RH12 DEAD-box ATP-dependent RNA helicase 12 in Arabidopsis thaliana

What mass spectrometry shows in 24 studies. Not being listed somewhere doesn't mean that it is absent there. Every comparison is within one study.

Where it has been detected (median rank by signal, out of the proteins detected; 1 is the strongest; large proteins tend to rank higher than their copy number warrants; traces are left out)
  embryo | rank 430 of 1900 (1 study)
  mature pollen | rank 640 of 3700 (1 study)
  seed | rank 1400 of 7800 (1 study)
  rosette | rank 920 of 2500 (1 study)
  cell suspension culture | rank 1600 of 4800 (1 study)
  cultured cells | rank 1900 of 5100 (2 studies, 1000 to 2800)
  seedling | rank 2300 of 6100 (5 studies, 1200 to 4400)
  root | rank 2300 of 4800 (3 studies, 960 to 2500)
  leaf | rank 2200 of 3200 (3 studies, 1700 to 2500)
  whole plant | rank 3500 of 6500 (3 studies, 2900 to 6000)
  shoot | rank 3000 of 4400 (3 studies, 2000 to 3500)

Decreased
  carbon starvation vs control with carbon — Arabidopsis thaliana Col-0 plants — 3x (n=4)
  carbon starvation vs control with carbon, in atg5 knockout — Arabidopsis thaliana plants — 3.6x (n=4)
  carbon starvation vs control with carbon, in atg7 knockout — Arabidopsis thaliana plants — 2.8x (n=4)
  carbon starvation vs control with carbon, in atg8 nine-gene mutant — Arabidopsis thaliana plants — 3.6x (n=4)
  nitrogen starvation vs control with nitrogen, in atg8 nine-gene mutant — Arabidopsis thaliana plants — 1.6x (n=4)

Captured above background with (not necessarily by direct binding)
  UV crosslinked vs non-crosslinked oligo(dT) capture — oligo(dT) RNA interactome capture pull-downs from leaves of mature Arabidopsis thaliana Col-0 plants — 2x (n=4)
  GFP-AGO1 pull-down vs Col-0 (no GFP) control pull-down, both after 1 h at 37°C — anti-GFP pull-downs from Arabidopsis thaliana seedlings — quantified only in GFP-AGO1 bait (n=4)
  TurboID-YFP-LTI6b pull-down vs untagged rhm1-1 background — streptavidin pull-downs from biotin-treated rhm1-1 mutant seedlings expressing TurboID-YFP-LTI6b vs streptavidin pull-downs from biotin-treated rhm1-1 mutant seedlings without TurboID construct — 4.1x (n=3)